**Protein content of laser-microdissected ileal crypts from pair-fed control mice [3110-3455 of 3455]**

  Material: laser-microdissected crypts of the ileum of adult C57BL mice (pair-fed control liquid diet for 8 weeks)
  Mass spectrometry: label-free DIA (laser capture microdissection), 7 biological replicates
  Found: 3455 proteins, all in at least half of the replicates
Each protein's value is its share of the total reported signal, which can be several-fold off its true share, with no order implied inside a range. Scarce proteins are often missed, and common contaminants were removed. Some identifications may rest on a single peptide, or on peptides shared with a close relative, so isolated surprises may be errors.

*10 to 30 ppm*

  Abcd4
  Acads
  Acap2
  Acp3
  Acss1
  Akap7
  Alg3
  Arid1b
  Armcx3
  Ascc1
  Ascc2
  Basp1
  Brd8
  Ca12
  Ca9
  Camk1d
  Cav2
  Cc2d1b
  Ccdc22
  Ccdc6
  Chd8
  Chmp3
  Clcn3
  Clpx
  Cnbp
  Col5a2
  Colgalt1
  Cops6
  Ctsb
  Ctss
  Cul1
  Cux1
  Cyp2j6
  Dbt
  Dipk2a
  Dock5
  Dpyd
  Drg2
  Ech1
  Efcab14
  Efhd2
  Eif4g3
  Elmod2
  Epb41l5
  Erlec1
  Ethe1
  Exoc1
  Exosc2
  F3
  Fabp2
  Fabp4
  Fam83e
  Fdft1
  Fhip2a
  Gatad1
  Ggt1
  Gimap5/Gimap3
  Glrx5
  Gnl1
  Golt1a
  Gpam
  Gstt1
  Hdgfl2
  Heatr5a
  Hmgcl
  Hsf4
  Ikbkb
  Impdh1
  Inpp5b
  Ints6
  Itga7
  Kdm6a
  Kpna6
  Lactb
  Lmf1
  Lpin3
  Ltn1
  Ltv1
  Map2k3
  Marcksl1
  Med12
  Med14
  Med15
  Mepce
  Mfn2
  Mprip
  Mrps21
  Mul1
  Nelfb
  Nol8
  Nop53
  Nop9
  Nsd1
  Ig kappa chain V-III region ABPC 22/PC 9245 (P01662)
  Pak1
  Pcsk5
  Pde4a/Pde4d
  Pgls
  Phc3
  Pip4k2c
  Pkp4
  Pnp
  Ppil4
  Prc1
  Ptprf
  Pxdn
  Rab43
  Rabl6
  Ralgapa2
  Rbm10
  Rbm28
  Rbm34
  Reg3b
  Rigi
  Rnf2
  Rtf2
  Sec13
  Senp3
  Serpina1a/Serpina1c
  Setd1a
  Sft2d2
  Sidt2
  Slc35e1
  Slc9a8
  Smc5
  Smndc1
  Snapin
  Sowahb
  Spg11
  Sppl3
  Stx16
  Stxbp5
  Syne1
  Tbc1d1
  Tbc1d8b
  Terf2
  Tmc5
  Tox4
  Trim26
  Trim33
  Trim65
  Tubal3
  Tyk2
  Tyw1
  Ube2l3
  Ubr3
  Uqcrb
  Virma
  Vps39
  Vwa1
  Wdr75
  Wdr77
  Wtap
  Yars2
  Znf592

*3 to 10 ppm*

  Abca9
  Abcg3
  Abhd17c
  Abhd3
  Ace
  Acox3
  Acp2
  Adck1
  Adrm1
  Ago2
  Ankh
  Arhgap21
  Arhgap23
  Arid2
  Armc6
  Atg7
  Atg9a
  Atp12a
  Atp6v1f
  Atp6v1h
  B4galt4
  B4galt7
  Baiap2l1
  Bcam
  Bend7
  Brox
  Cd163
  Cdk2/Cdk3
  Cemip2
  Cep55
  Cftr
  Chchd6
  Clcn2
  Clic4
  Cops2
  Crkl
  Ctbp1
  Ctps1
  Cul2
  Cul4a
  Cyfip2
  Cyp2d11
  Dbi
  Derl3
  Dhfr
  Dmrtc2
  Eefsec
  Eif1a/Eif1ax
  Eif3i
  Emb
  Endog
  Eps8
  Ergic2
  Exosc7
  Fermt3
  Gal3st2
  Gcc1
  Gmeb1
  Gramd4
  Grwd1
  Gtf2f2
  Gucy1a1
  Haus3
  Helz2
  Hibch
  Hmbox1
  Htatsf1
  Icmt
  Ikbkg
  Il1rap
  Inpp5j
  Ints14
  Ints4
  Ipo11
  Irak2
  Irf2bpl
  Irf6
  Irgm2
  Jagn1
  Kdf1
  Kdm3b
  Kif13a
  Krr1
  L2hgdh
  Lancl2
  Lrch3
  Lsm2
  Man2c1
  Map1b
  Mapkapk2/Mapkapk3/Prkx/…
  Mboat1
  Mctp2
  Meaf6
  Met
  Mmut
  Mpo
  Mrgbp
  Mrpl14
  Mrpl40
  Mrps27
  Mta3
  Mtif2
  Mtx2
  Myo1f
  Nckipsd
  Ndufs5
  Ndufv2
  Osbpl2
  Oxct1
  Pak1ip1
  Pdgfrb
  Pdhx
  Pecam1
  Pet100
  Pgm5
  Pgs1
  Pick1
  Pign
  Pik3ap1
  Pik3c3
  Pip4k2a
  Pitrm1
  Plaat3
  Poldip3
  Ppp2r5e
  Prim2
  Ptgr3
  Ptprj
  Purb
  Uncharacterized protein C2orf72 homolog (Q9CYS6)
  Ralgapb
  Rasa3
  Rbp3
  Rcn1
  Rhbdf2
  Rhpn2
  Rint1
  Rpa1
  Rprd2
  Rragb
  Rtkn
  Satb1/Satb2
  Sde2
  Sdf4
  Sdhc
  Serpine2
  Slc12a8
  Slc25a32
  Slc27a1
  Slc2a9
  Slc39a7
  Slc44a3
  Slc4a10
  Slc52a2
  Slc7a8
  Smap2
  Sorcs2
  Sowahc
  Srgap3
  Stat6
  Stum
  Tacc2
  Tacc3
  Tbc1d9b
  Them6
  Tm7sf2
  Tmc4
  Tmem209
  Tmem245
  Tomm34
  Trim2
  Tsen34
  Ubap2
  Unc93b1
  Uroc1
  Usp43
  Usp46/Usp12
  Utp18
  Vps37c
  Vps4a
  Vps72
  Vps8
  Ythdc1
  Zc3h4
  Zgpat
  Znf507
  Znf687

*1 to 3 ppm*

  Fibp
  Gpatch11
  Prkg2
  Tinagl1